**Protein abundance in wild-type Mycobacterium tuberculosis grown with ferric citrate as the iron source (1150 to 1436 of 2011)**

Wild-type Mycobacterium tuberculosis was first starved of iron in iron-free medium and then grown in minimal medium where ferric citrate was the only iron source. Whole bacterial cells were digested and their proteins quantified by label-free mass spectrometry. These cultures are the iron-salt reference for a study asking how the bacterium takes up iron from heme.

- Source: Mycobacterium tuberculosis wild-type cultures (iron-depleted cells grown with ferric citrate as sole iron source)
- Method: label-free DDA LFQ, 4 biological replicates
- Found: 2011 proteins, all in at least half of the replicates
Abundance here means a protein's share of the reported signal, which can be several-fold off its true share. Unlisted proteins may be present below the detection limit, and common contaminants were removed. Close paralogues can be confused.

| rank | gene | name | amount (ppm) |
| --- | --- | --- | --- |
| 1150 | Rv1455 | Conserved protein | 75 |
| 1151 | Rv1156 | Conserved protein | 75 |
| 1152 | Rv1566c | Possible Inv protein | 75 |
| 1153 | Rv2466c | Thioredoxin-like reductase Rv2466c | 75 |
| 1154 | Rv1894c | NMO domain-containing protein | 75 |
| 1155 | clpX | ATP-dependent Clp protease ATP-binding subunit ClpX | 75 |
| 1156 | Rv1680 | Phosphate ABC transporter substrate-binding protein | 75 |
| 1157 | sdhB | succinate dehydrogenase | 74 |
| 1158 | trmD | tRNA (guanine-N(1)-)-methyltransferase | 74 |
| 1159 | Rv1546 | Uncharacterized protein Rv1546 | 74 |
| 1160 | Rv1847 | Putative esterase Rv1847 | 74 |
| 1161 | aspB | Valine--pyruvate aminotransferase | 73 |
| 1162 | dppA | Probable periplasmic dipeptide-binding lipoprotein DppA | 73 |
| 1163 | Rv0314c | Possible conserved membrane protein | 73 |
| 1164 | ppnK | NAD kinase | 73 |
| 1165 | coaX | Type III pantothenate kinase | 73 |
| 1166 | Rv1593c | Conserved protein | 72 |
| 1167 | alr | Alanine racemase | 72 |
| 1168 | Rv3282 | Nucleoside triphosphate pyrophosphatase | 72 |
| 1169 | pmmB | Probable phosphomannomutase PmmB (Phosphomannose mutase) | 72 |
| 1170 | hisS | Histidine--tRNA ligase | 71 |
| 1171 | dapF | Diaminopimelate epimerase | 71 |
| 1172 | argJ | Arginine biosynthesis bifunctional protein ArgJ | 70 |
| 1173 | mshC | L-cysteine:1D-myo-inositol 2-amino-2-deoxy-alpha-D-glucopyranoside ligase | 70 |
| 1174 | lysS1 | Lysine--tRNA ligase 1 | 70 |
| 1175 | mce1D | Mce-family protein Mce1D | 69 |
| 1176 | Rv2067c | Uncharacterized protein Rv2067c | 69 |
| 1177 | gabD2 | Putative succinate-semialdehyde dehydrogenase [NADP(+)] 2 | 69 |
| 1178 | acsA | Acetyl-coenzyme A synthetase | 69 |
| 1179 | Rv1748 | Uncharacterized protein | 69 |
| 1180 | embR | Transcriptional regulatory protein EmbR | 69 |
| 1181 | tatD | Uncharacterized metal-dependent hydrolase TatD | 69 |
| 1182 | ureC | Urease subunit alpha | 69 |
| 1183 | Rv2844 | Conserved alanine rich protein | 69 |
| 1184 | glnE | Bifunctional glutamine synthetase adenylyltransferase/adenylyl-removing enzyme | 69 |
| 1185 | Rv1118c | Conserved protein | 68 |
| 1186 | Rv1507c | Uncharacterized protein Rv1507c | 68 |
| 1187 | glnA4 | Probable glutamine synthetase GlnA4 (Glutamine synthase) (GS-II) | 68 |
| 1188 | Rv0406c | Beta lactamase like protein | 68 |
| 1189 | Rv1754c | Conserved protein | 68 |
| 1190 | vapC27 | Ribonuclease VapC27 | 68 |
| 1191 | Rv1719 | HTH-type transcriptional regulator Rv1719 | 68 |
| 1192 | fadD19 | Medium/long-chain-fatty-acid--CoA/3-oxocholest-4-en-26-oate--CoA ligase | 68 |
| 1193 | rimP | Ribosome maturation factor RimP | 68 |
| 1194 | Rv3197 | Probable conserved ATP-binding protein ABC transporter | 68 |
| 1195 | arfC | Uncharacterized membrane protein ArfC | 67 |
| 1196 | Rv2052c | Conserved protein | 67 |
| 1197 | Rv2893 | Possible oxidoreductase | 67 |
| 1198 | amiA1 | Possible N-acyl-L-amino acid amidohydrolase AmiA1 (N-acyl-L-amino acid aminohydrolase) | 67 |
| 1199 | Rv0839 | Methyltranfer_dom domain-containing protein | 67 |
| 1200 | Rv1571 | Conserved protein | 67 |
| 1201 | vapC2 | Ribonuclease VapC2 | 67 |
| 1202 | lprE | Putative lipoprotein LprE | 67 |
| 1203 | sthA | Probable soluble pyridine nucleotide transhydrogenase | 67 |
| 1204 | Rv0686 | Probable membrane protein | 67 |
| 1205 | Rv3188 | Probable mycobacterial cidal antitoxin Rv3188 | 67 |
| 1206 | Rv0897c | Uncharacterized protein Rv0897c | 67 |
| 1207 | cobO | Probable cob(I)alamin adenosyltransferase CobO (Corrinoid adenosyltransferase) (Corrinoid adotransferase activity) | 67 |
| 1208 | cut6 | Carboxylesterase/lipase Culp6 | 67 |
| 1209 | Rv2510c | Conserved protein | 66 |
| 1210 | kshA | 3-ketosteroid-9-alpha-monooxygenase, oxygenase component | 66 |
| 1211 | ripA | Peptidoglycan endopeptidase RipA | 66 |
| 1212 | Rv0477 | Uncharacterized protein Rv0477 | 66 |
| 1213 | lipJ | Bifunctional lipase/adenylate cyclase LipJ | 66 |
| 1214 | mce1A | Mce-family protein Mce1A | 66 |
| 1215 | Rv1220c | Probable O-methyltransferase Rv1220c | 66 |
| 1216 | Rv2240c | Uncharacterized protein Rv2240c | 66 |
| 1217 | Rv2117 | DUF503 domain-containing protein | 66 |
| 1218 | rsdA | Anti-sigma-D factor RsdA | 65 |
| 1219 | yajC | Sec translocon accessory complex subunit YajC | 65 |
| 1220 | cdh | Probable CDP-diacylglycerol pyrophosphatase | 65 |
| 1221 | fadD6 | Medium/long-chain-fatty-acid--CoA ligase FadD6 | 65 |
| 1222 | fadD1 | Possible fatty-acid-CoA ligase FadD1 (Fatty-acid-CoA synthetase) (Fatty-acid-CoA synthase) | 65 |
| 1223 | Rv1817 | Possible flavoprotein | 65 |
| 1224 | Rv0613c | Uncharacterized protein | 65 |
| 1225 | Rv2410c | Conserved protein | 65 |
| 1226 | pknE | Serine/threonine-protein kinase PknE | 64 |
| 1227 | Rv2650c | Possible PhiRv2 prophage protein | 64 |
| 1228 | Rv3850 | Conserved protein | 64 |
| 1229 | lepA | Elongation factor 4 | 64 |
| 1230 | parB | Probable chromosome-partitioning protein ParB | 64 |
| 1231 | ipdF | (5R,7aS)-5-hydroxy-7a-methyl-1-oxo-2,3,5,6,7,7a-hexahydro-1H-indene-carboxyl-CoA reductase | 64 |
| 1232 | Rv1761c | Possible exported protein | 64 |
| 1233 | Rv0474 | Uncharacterized HTH-type transcriptional regulator Rv0474 | 64 |
| 1234 | zwf2 | Glucose-6-phosphate 1-dehydrogenase 2 | 64 |
| 1235 | mca | Mycothiol S-conjugate amidase | 64 |
| 1236 | Rv2704 | Conserved protein | 64 |
| 1237 | Rv3472 | Conserved protein | 64 |
| 1238 | fadE22 | Probable acyl-CoA dehydrogenase FadE22 | 64 |
| 1239 | vapC15 | Ribonuclease VapC15 | 64 |
| 1240 | cmaA1 | Cyclopropane mycolic acid synthase 1 | 64 |
| 1241 | Rv2859c | Putative glutamine amidotransferase Rv2859c | 64 |
| 1242 | ackA | Acetate kinase | 63 |
| 1243 | cwsA | Cell wall synthesis protein CwsA | 63 |
| 1244 | mtcA2 | Carbonic anhydrase 2 | 63 |
| 1245 | Rv2991 | Conserved protein | 63 |
| 1246 | mutT1 | 8-oxo-(d)GTP phosphatase | 63 |
| 1247 | eccC5 | ESX-5 secretion system protein EccC5 | 62 |
| 1248 | Rv3575c | HTH-type transcriptional regulator Rv3575c | 62 |
| 1249 | recB | RecBCD enzyme subunit RecB | 62 |
| 1250 | lpqA | Probable lipoprotein LpqA | 62 |
| 1251 | Rv1647 | Adenylate cyclase (ATP pyrophosphate-lyase) (Adenylyl cyclase) | 62 |
| 1252 | celA1 | Glucanase | 62 |
| 1253 | Rv0433 | Putative glutamate--cysteine ligase 2 | 62 |
| 1254 | Rv1443c | Ligand-binding SRPBCC domain-containing protein | 62 |
| 1255 | Rv3591c | Possible hydrolase | 62 |
| 1256 | plcC | Phospholipase C C | 61 |
| 1257 | Rv2750 | Uncharacterized oxidoreductase Rv2750 | 61 |
| 1258 | cysNC | Bifunctional enzyme CysN/CysC | 61 |
| 1259 | choD | Cholesterol oxidase | 61 |
| 1260 | rbfA | Ribosome-binding factor A | 61 |
| 1261 | Rv3813c | Conserved protein | 61 |
| 1262 | Rv1476 | Membrane protein Rv1476 | 61 |
| 1263 | fadE27 | Acyl-CoA dehydrogenase FadE27 | 61 |
| 1264 | Rv0052 | Conserved protein | 61 |
| 1265 | udgB | Type-5 uracil-DNA glycosylase | 61 |
| 1266 | Rv2006 | Uncharacterized glycosyl hydrolase Rv2006 | 61 |
| 1267 | msrB | Peptide-methionine (R)-S-oxide reductase | 61 |
| 1268 | sugC | Trehalose import ATP-binding protein SugC | 61 |
| 1269 | fabD | Malonyl CoA-acyl carrier protein transacylase | 61 |
| 1270 | lppR | Probable conserved lipoprotein LppR | 61 |
| 1271 | Rv2411c | Uncharacterized protein Rv2411c | 60 |
| 1272 | cinA | CinA-like protein | 60 |
| 1273 | bcpB | Putative peroxiredoxin Rv1608c | 60 |
| 1274 | Rv0787 | Metallo-beta-lactamase superfamily protein,putative | 60 |
| 1275 | Rv1767 | Conserved protein | 60 |
| 1276 | Rv2182c | 1-acylglycerol-3-phosphate O-acyltransferase | 60 |
| 1277 | fadE36 | Possible acyl-CoA dehydrogenase FadE36 | 60 |
| 1278 | ribBA | Riboflavin biosynthesis protein RibBA | 60 |
| 1279 | purN | Phosphoribosylglycinamide formyltransferase | 60 |
| 1280 | Rv0328 | Possible transcriptional regulatory protein (Possibly TetR/AcrR-family) | 59 |
| 1281 | Rv0140 | Conserved protein | 59 |
| 1282 | Rv0999 | DUF5642 domain-containing protein | 59 |
| 1283 | mscL | Large-conductance mechanosensitive channel | 59 |
| 1284 | Rv1410c | Triacylglyceride transporter Rv1410c | 59 |
| 1285 | zur | Zinc uptake regulation protein | 58 |
| 1286 | coaA | Pantothenate kinase | 58 |
| 1287 | fadE31 | Probable acyl-CoA dehydrogenase FadE31 | 58 |
| 1288 | Rv0991c | Conserved serine rich protein | 58 |
| 1289 | Rv3767c | Putative S-adenosyl-L-methionine-dependent methyltransferase Rv3767c | 58 |
| 1290 | lucA | Lipid uptake coordinator A | 58 |
| 1291 | Rv2567 | Uncharacterized protein Rv2567 | 58 |
| 1292 | pstP | Serine/threonine protein phosphatase PstP | 58 |
| 1293 | Rv1192 | Alpha/beta hydrolase | 58 |
| 1294 | xthA | Exodeoxyribonuclease III | 58 |
| 1295 | Rv2242 | Uncharacterized protein Rv2242 | 57 |
| 1296 | hpt | Hypoxanthine-guanine phosphoribosyltransferase | 57 |
| 1297 | pknK | Serine/threonine-protein kinase PknK | 57 |
| 1298 | Rv0348 | Possible transcriptional regulatory protein | 57 |
| 1299 | Rv0141c | SnoaL-like domain-containing protein | 57 |
| 1300 | Rv3134c | Universal stress protein Rv3134c | 57 |
| 1301 | amiB1 | Peptidase M20 domain-containing protein 2 | 57 |
| 1302 | fasR | HTH-type transcriptional activator FasR | 57 |
| 1303 | glyA2 | Serine hydroxymethyltransferase 2 | 56 |
| 1304 | fabG2 | Uncharacterized oxidoreductase Rv1350 | 56 |
| 1305 | fabH | Mycobacterial beta-ketoacyl-[acyl-carrier-protein] synthase III | 56 |
| 1306 | ppk2 | GDP-polyphosphate phosphotransferase | 56 |
| 1307 | gltD | Glutamate synthase [NADPH] small chain | 56 |
| 1308 | hisI | Phosphoribosyl-AMP cyclohydrolase | 56 |
| 1309 | ppm1 | Bifunctional apolipoprotein N-acyltransferase/polyprenol monophosphomannose synthase | 56 |
| 1310 | Rv1480 | Uncharacterized protein Rv1480 | 56 |
| 1311 | Rv2778c | Conserved protein | 56 |
| 1312 | dnaA | Chromosomal replication initiator protein DnaA | 56 |
| 1313 | Rv2715 | Uncharacterized protein Rv2715 | 56 |
| 1314 | PPE32 | PPE family protein PPE32 | 55 |
| 1315 | echA7 | Probable enoyl-CoA hydratase EchA7 (Enoyl hydrase) (Unsaturated acyl-CoA hydratase) (Crotonase) | 55 |
| 1316 | CBD2 | Cellulose/chitin binding protein Rv1987 | 55 |
| 1317 | Rv1533 | Putative monooxygenase Rv1533 | 55 |
| 1318 | Rv2683 | Conserved protein | 55 |
| 1319 | pstB1 | Phosphate import ATP-binding protein PstB 1 | 55 |
| 1320 | Rv1191 | Conserved protein | 55 |
| 1321 | Rv2449c | Putative trans-acting enoyl reductase Rv2449c | 55 |
| 1322 | Rv1882c | Probable short-chain type dehydrogenase/reductase | 54 |
| 1323 | Rv2569c | Uncharacterized protein Rv2569c | 54 |
| 1324 | XPB | DNA 3'-5' helicase XPB | 54 |
| 1325 | Rv2026c | Universal stress protein Rv2026c | 54 |
| 1326 | Rv2004c | Uncharacterized protein Rv2004c | 54 |
| 1327 | Rv0571c | Putative phosphoribosyl transferase Rv0571c | 54 |
| 1328 | Rv3768 | SnoaL-like domain-containing protein | 54 |
| 1329 | nth | Endonuclease III | 54 |
| 1330 | rhlE | Probable ATP-dependent RNA helicase RhlE | 54 |
| 1331 | pntB | NAD(P) transhydrogenase subunit beta | 54 |
| 1332 | eccCb1 | ESX-1 secretion system protein EccCb1 | 54 |
| 1333 | lpdA | NAD(P)H dehydrogenase (quinone) | 54 |
| 1334 | Rv2170 | GCN5-like protein acetyltransferase Rv2170 | 54 |
| 1335 | Rv0311 | Uncharacterized protein | 54 |
| 1336 | ldtA | L,D-transpeptidase 1 | 54 |
| 1337 | fbiB | Bifunctional F420 biosynthesis protein FbiB | 54 |
| 1338 | ispH2 | 4-hydroxy-3-methylbut-2-enyl diphosphate reductase 2 | 53 |
| 1339 | Rv1232c | Conserved protein | 53 |
| 1340 | Rv0380c | Possible RNA methyltransferase (RNA methylase) | 53 |
| 1341 | atpB | ATP synthase subunit a | 53 |
| 1342 | uvrA | UvrABC system protein A | 53 |
| 1343 | Rv3259 | Exonuclease | 53 |
| 1344 | ddl | D-alanine--D-alanine ligase | 53 |
| 1345 | Rv2149c | Purine nucleoside phosphorylase Rv2149c | 53 |
| 1346 | cysS | Cysteine--tRNA ligase | 52 |
| 1347 | pafC | Protein PafC | 52 |
| 1348 | opcA | Putative OXPP cycle protein OpcA | 52 |
| 1349 | Rv1179c | Helicase ATP-binding domain-containing protein | 52 |
| 1350 | lipI | Esterase LipI | 52 |
| 1351 | Rv2203 | Uncharacterized protein Rv2203 | 52 |
| 1352 | dagK | Diacylglycerol kinase | 52 |
| 1353 | mbtE | Mycobactin synthetase protein B | 52 |
| 1354 | papA2 | Trehalose-2-sulfate acyltransferase PapA2 | 52 |
| 1355 | fadD7 | Probable fatty-acid-CoA ligase FadD7 (Fatty-acid-CoA synthetase) (Fatty-acid-CoA synthase) | 51 |
| 1356 | pptH | [Acyl-carrier-protein] phosphodiesterase PptH | 51 |
| 1357 | Rv3730c | DNA ligase D polymerase domain-containing protein | 51 |
| 1358 | cyp140 | Putative cytochrome P450 140 | 51 |
| 1359 | hsaE | Probable hydratase | 51 |
| 1360 | Rv3677c | Possible hydrolase | 50 |
| 1361 | Rv2368c | PhoH-like protein | 50 |
| 1362 | Rv1364c | Multidomain regulatory protein Rv1364c | 50 |
| 1363 | glpQ1 | Probable glycerophosphodiester phosphodiesterase 1 | 50 |
| 1364 | nadB | L-aspartate oxidase | 50 |
| 1365 | Rv1249c | Possible membrane protein | 50 |
| 1366 | bagB | ATPase BagB | 50 |
| 1367 | Rv0770 | Uncharacterized oxidoreductase Rv0770 | 50 |
| 1368 | Rv2219 | Uncharacterized protein Rv2219 | 50 |
| 1369 | pncB2 | Nicotinate phosphoribosyltransferase pncB2 | 50 |
| 1370 | Rv2564 | Uncharacterized ABC transporter ATP-binding protein Rv2564 | 50 |
| 1371 | thiG | Thiazole synthase | 50 |
| 1372 | Rv2962c | PGL/p-HBAD biosynthesis rhamnosyltransferase | 50 |
| 1373 | bacA | Hydrophilic compounds import ATP-binding/permease protein BacA | 50 |
| 1374 | amiB2 | Putative amidase AmiB2 | 49 |
| 1375 | Rv2531c | Probable amino acid decarboxylase | 49 |
| 1376 | ppx1 | Exopolyphosphatase 1 | 49 |
| 1377 | Rv2850c | Uncharacterized protein Rv2850c | 49 |
| 1378 | Rv0526 | Possible thioredoxin protein (Thiol-disulfide interchange protein) | 49 |
| 1379 | Rv0926c | 2,4-diaminopentanoate dehydrogenase C-terminal domain-containing protein | 49 |
| 1380 | Rv1360 | Uncharacterized protein Rv1360 | 49 |
| 1381 | bioA | Adenosylmethionine-8-amino-7-oxononanoate aminotransferase | 49 |
| 1382 | Rv0968 | Uncharacterized protein Rv0968 | 49 |
| 1383 | narL | Probable transcriptional regulatory protein NarL | 49 |
| 1384 | ctaD | Probable cytochrome c oxidase subunit 1 | 49 |
| 1385 | dao | D-amino-acid oxidase | 48 |
| 1386 | Rv2474c | Uncharacterized protein | 48 |
| 1387 | ruvA | Holliday junction branch migration complex subunit RuvA | 48 |
| 1388 | nrdR | Transcriptional repressor NrdR | 48 |
| 1389 | papA5 | Phthiocerol/phthiodiolone dimycocerosyl transferase | 48 |
| 1390 | Rv0045c | Esterase Rv0045c | 48 |
| 1391 | mmpL7 | Phthiocerol dimycocerosate exporter MmpL7 | 47 |
| 1392 | cyp126 | Putative cytochrome P450 126 | 47 |
| 1393 | mftD | Pre-mycofactocin synthase | 47 |
| 1394 | Rv0537c | Probable integral membrane protein | 47 |
| 1395 | Rv2616 | Conserved protein | 47 |
| 1396 | murA | UDP-N-acetylglucosamine 1-carboxyvinyltransferase | 47 |
| 1397 | lppK | Putative lipoprotein LppK | 47 |
| 1398 | ephC | Probable epoxide hydrolase EphC (Epoxide hydratase) | 47 |
| 1399 | Rv1287 | Putative HTH-type transcriptional regulator Rv1287 | 47 |
| 1400 | ephD | Probable oxidoreductase EphD | 47 |
| 1401 | Rv0771 | Possible 4-carboxymuconolactone decarboxylase (CMD) | 47 |
| 1402 | Rv0245 | Possible oxidoreductase | 46 |
| 1403 | vapC30 | Ribonuclease VapC30 | 46 |
| 1404 | Rv1505c | Transferase | 46 |
| 1405 | Rv0911 | Conserved protein | 46 |
| 1406 | espG1 | ESX-1 secretion-associated protein EspG1 | 46 |
| 1407 | pncA | Nicotinamidase/pyrazinamidase | 46 |
| 1408 | accE5 | Biotin-dependent acetyl-/propionyl-coenzyme A carboxylase epsilon subunit | 46 |
| 1409 | PPE41 | PPE family protein PPE41 | 46 |
| 1410 | Rv2000 | Uncharacterized protein Rv2000 | 46 |
| 1411 | Rv1106c | 3 beta-hydroxysteroid dehydrogenase/Delta 5-->4-isomerase | 46 |
| 1412 | trpG | Anthranilate synthase component 2 | 46 |
| 1413 | Rv3058c | Possible transcriptional regulatory protein (Probably TetR-family) | 46 |
| 1414 | Rv2216 | Epimerase family protein Rv2216 | 45 |
| 1415 | parE2 | Toxin ParE2 | 45 |
| 1416 | espD | ESX-1 secretion-associated protein EspD | 45 |
| 1417 | echA2 | Enoyl-CoA hydratase EchA2 (Enoyl hydrase) (Unsaturated acyl-CoA hydratase) (Crotonase) | 45 |
| 1418 | Rv2041c | Probable sugar-binding lipoprotein | 45 |
| 1419 | Rv0163 | Conserved protein | 45 |
| 1420 | Rv0181c | Putative quercetin 2,3-dioxygenase Rv0181c | 45 |
| 1421 | fadE35 | Probable acyl-CoA dehydrogenase FadE35 | 45 |
| 1422 | Rv1676 | AhpC-TSA domain-containing protein | 44 |
| 1423 | secD | Protein translocase subunit SecD | 44 |
| 1424 | Rv0913c | Dioxygenase | 44 |
| 1425 | coaE | Dephospho-CoA kinase | 44 |
| 1426 | Rv2597 | Uncharacterized protein Rv2597 | 44 |
| 1427 | Rv3837c | Probable phosphoglycerate mutase (Phosphoglyceromutase) (Phosphoglycerate phosphomutase) | 44 |
| 1428 | otsB | Trehalose-phosphate phosphatase | 44 |
| 1429 | Rv0313 | Uncharacterized protein Rv0313 | 44 |
| 1430 | narH | Probable respiratory nitrate reductase (Beta chain) NarH | 44 |
| 1431 | Rv2828c | DUF1802 family protein | 43 |
| 1432 | gpsA1 | Glycerol-3-phosphate dehydrogenase [NAD(P)+] 1 | 43 |
| 1433 | Rv2286c | Uncharacterized protein Rv2286c | 43 |
| 1434 | rnc | Ribonuclease 3 | 43 |
| 1435 | Rv0812 | Bifunctional aminodeoxychorismate lyase / D-amino acid transaminase | 43 |
| 1436 | ptpB | Triple specificity protein phosphatase PtpB | 43 |